== IDH2 Isocitrate dehydrogenase in Oryctolagus cuniculus ==

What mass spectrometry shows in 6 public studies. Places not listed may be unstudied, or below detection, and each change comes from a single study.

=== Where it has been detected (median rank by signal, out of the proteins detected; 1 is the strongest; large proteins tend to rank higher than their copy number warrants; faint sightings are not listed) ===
- heart left ventricle — no. 14 of 4300 (1 study)
- liver (Oryctolagus cuniculus with Rabbit haemorrhagic disease virus) — no. 220 of 1200 (1 study)
- liver — no. 190 of 800 (3 studies, 180 to 210)

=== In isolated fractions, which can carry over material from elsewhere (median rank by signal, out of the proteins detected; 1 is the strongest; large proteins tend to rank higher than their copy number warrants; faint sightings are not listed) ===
- brain, extracellular vesicles — no. 160 of 1600 (1 study)
- sperm, membranes — no. 120 of 680 (1 study)